## LOC101822731 (Cytochrome b-c1 complex subunit 8) in Mesocricetus auratus

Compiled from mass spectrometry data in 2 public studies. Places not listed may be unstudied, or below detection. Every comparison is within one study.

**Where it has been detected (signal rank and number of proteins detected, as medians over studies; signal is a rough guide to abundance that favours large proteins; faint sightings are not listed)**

* inferior colliculus — no. 940 of 5000 (1 study)
* BHK-21 cells — no. 1200 of 7000 (1 study)

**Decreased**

* 4 °C cold exposure vs 37 °C, in hamster BHK-21 fibroblast cells: 1.4x (n=4)